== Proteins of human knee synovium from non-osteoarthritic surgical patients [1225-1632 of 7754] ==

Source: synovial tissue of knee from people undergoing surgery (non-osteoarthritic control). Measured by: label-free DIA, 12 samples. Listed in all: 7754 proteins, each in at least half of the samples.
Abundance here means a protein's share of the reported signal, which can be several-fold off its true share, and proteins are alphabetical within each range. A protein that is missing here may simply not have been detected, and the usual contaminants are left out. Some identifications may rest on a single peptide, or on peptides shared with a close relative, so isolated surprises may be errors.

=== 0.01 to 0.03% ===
• ACADM
• ACAT2
• ACOT9
• AEBP1
• AGPAT2
• AGRN
• AHCYL1
• AHSA1
• AK2
• ALAD
• AP3D1
• AP3M1
• ARL2
• ARL6IP6
• ATP6V1A
• ATP6V1E1
• BAG2
• BCAM
• BTD
• BZW1
• C10orf105
• C1QTNF3
• C1RL
• C8B
• CAB39
• CAPRIN1
• CBR4
• CD109
• CD5L
• CD63
• CEBPB
• CES1P1
• CFI
• CFL2
• CHST9
• CHTOP
• CILP2
• CISD2
• COL3A1
• COLGALT1
• COPB2
• COPS2
• CPNE1
• CPPED1
• CSK
• CTBP1
• CTNNA1
• CYBC1
• CYFIP1
• CYP20A1
• CYRIA
• DERL1
• DHX15
• DLST
• DNAJC8
• DNM1
• DNM2
• DPM3
• DYNLL1
• ECH1
• EFEMP2
• EFHD2
• EIF2AK2
• EIF2S1
• EIF3B
• EIF3H
• EIF3M
• EIF4H
• ELMOD2
• ERAP1
• FAM162A
• FAM98A
• FBP1
• FCGR2A
• FCGR2B
• FDPS
• FERMT3
• FHL2
• FIS1
• FKBP3
• FKBP9
• FNDC1
• FUNDC2
• GAA
• GARS1
• GATM
• GLG1
• GMFB
• GNA11
• GNG12
• GNPDA1
• GSTM2
• H6PD
• HACD3
• HAT1
• HEXA
• HGS
• HLA-C
• HLA-DQB1
• HNMT
• HPGDS
• HPR
• HSD17B4
• IARS2
• IFI30
• IGHV5-51
• IGKV1-16
• IGLV1-51
• IGLV2-23
• IPO5
• ISYNA1
• ITGAV
• KIF5B
• KLKB1
• LAMA4
• LAMTOR2
• LANCL1
• LBP
• LGALS3BP
• LHFPL6
• LMOD1
• MACROH2A2
• MANF
• MAP1LC3A
• MAPRE1
• MAPRE2
• MGP
• MGST2
• MPDU1
• MPZ
• MSRB2
• MST1
• MT-ND2
• MT-ND6
• MTAP
• MYH1
• MYL6B
• NANS
• NAP1L1
• NAP1L4
• NDUFA11
• NDUFA4L2
• NDUFB4
• NDUFS8
• NHP2
• NIBAN1
• NIBAN2
• NIPSNAP1
• NIPSNAP3A
• NME3
• NNT
• NOP58
• NPC2
• NRM
• NSF
• OLA1
• OSTF1
• OTUB1
• P3H1
• PARK7
• PDHA1
• PFKM
• PGLS
• PHPT1
• PLA2G2A
• PLPP3
• PNP
• POR
• PPIC
• PPP1CC
• PPP1R7
• PPP3CC
• PPP3R1
• PRAF2
• PRCP
• PRKACB
• PRKAR2B
• PRKDC
• PRKRA
• PRMT1
• PRRC1
• PSMB2
• PSMB5
• PSMB7
• PSMB8
• PSMC1
• PSMC4
• PSMD1
• PSMD2
• PSMD3
• PSMD4
• PSMD5
• PSMD6
• PSMD8
• PTGFRN
• PTGR1
• PURA
• RAB18
• RAB34
• RAB6C
• RARS1
• RBBP4
• RBM3
• RBM8A
• RHEB
• RNASE4
• RNFT1
• RPL32
• RRAGC
• RUVBL1
• RUVBL2
• S100A9
• SAMM50
• SDHC
• SEC13
• SEPTIN9
• SERPINA7
• SHMT2
• SHROOM4
• SKP1
• SLC44A2
• SNRNP70
• SNU13
• SNX9
• SORBS1
• SRPRB
• SSR3
• STAB1
• STAT1
• STT3B
• STXBP3
• SUCLG1
• SUCLG2
• SULT1A1
• SUMO2
• SUN2
• TARDBP
• TARS1
• TAX1BP3
• TBCB
• TES
• TFAM
• TFG
• TGM2
• TLN2
• TMEM256
• TMEM33
• TNNC2
• TNNT3
• TNS1
• TRA2B
• TRAPPC3
• TRIM28
• TSPAN14
• TXNDC17
• UAP1
• UFM1
• UGGT1
• USO1
• WARS1
• XPO1
• YIPF5
• YKT6
• ZMPSTE24

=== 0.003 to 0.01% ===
• ACLY
• ACOT13
• AKAP12
• ALDH6A1
• APOOL
• ARGLU1
• ATP5ME
• BCAT1
• BOLA2
• BST1
• BUB3
• C4BPA
• C6
• C7
• CAP2
• CD302
• CD58
• CHMP2A
• CLTB
• CMPK1
• CNN2
• COL2A1
• COPB1
• COPE
• CRTAP
• CTSH
• CUTA
• CXCL12
• DCTN1
• DTYMK
• DYNC1LI2
• EIF3A
• ELOB
• ELOC
• EMILIN1
• EML1
• ENOPH1
• ERP44
• F11R
• FGF2
• FGL2
• FKBP10
• FLOT1
• GALK1
• GBE1
• GBP2
• GFPT1
• GFPT2
• GLYAT
• GMDS
• GNAI3
• GNS
• GPNMB
• GPS1
• HK3
• HNRNPDL
• HNRNPH2
• HSPA12B
• HSPA2
• HSPA4
• HSPB8
• IGHV3-38
• IGHV4-30-2
• ISCU
• ITGA7
• IVD
• KANK2
• LAMTOR4
• LEO1
• LNPK
• LRPPRC
• LRRN4CL
• LYPLA1
• M6PR
• MAL2
• MAMDC2
• MEDAG
• MIA
• MT-ATP8
• NAPA
• NCKAP1
• NDUFA1
• NDUFB10
• NDUFB11
• NDUFB5
• NDUFS3
• P4HA2
• PABPC4
• PAICS
• PCBD1
• PCMT1
• PDCD10
• PDCD6
• PDXK
• PI16
• PLXDC2
• POGLUT3
• PPM1A
• PRKACA
• PSMC5
• PTER
• PTGES
• QARS1
• RAB32
• RALA
• RALB
• RARRES2
• RCN1
• RDX
• RNPS1
• RPA3
• RTCA
• S100A8
• SACM1L
• SAMD1
• SCCPDH
• SCRN2
• SELENOF
• SLC25A24
• SLC30A7
• SLC35C2
• SLC39A14
• SORBS3
• SPARC
• SSC5D
• STX8
• SULT1A2
• TAF15
• TBCA
• TBP
• THYN1
• TIMP1
• TK2
• TMEM119
• TMEM41A
• TMOD3
• TMSB10
• TNPO1
• TOMM70
• TRAPPC2L
• USP5
• UTRN
• VARS1
• ZHX3